Title: SAOUHSC_02519 (N-acetyltransferase domain-containing protein), Staphylococcus aureus [Q2FW01]

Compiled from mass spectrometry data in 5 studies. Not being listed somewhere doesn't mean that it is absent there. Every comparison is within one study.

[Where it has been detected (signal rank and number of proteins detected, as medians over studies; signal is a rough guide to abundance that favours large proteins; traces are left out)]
- cultured cells: no. 880 of 1500 (5 studies, 800 to 1000)

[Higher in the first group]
- ciprofloxacin-resistant Staphylococcus aureus (strain NCTC 8325 background); A549 cell infection environment vs TSB medium: 3.8x (n=3)
- Staphylococcus aureus NCTC 8325 cultures in exponential growth phase; 3.13 µM I16 vs DMSO, exponential phase: 1.5x (n=3)

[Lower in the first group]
- ciprofloxacin-resistant Staphylococcus aureus (strain NCTC 8325 background) vs ciprofloxacin-sensitive Staphylococcus aureus (strain NCTC 8325 background); ciprofloxacin-resistant vs ciprofloxacin-sensitive strain, both in TSB medium: 3.8x (n=3)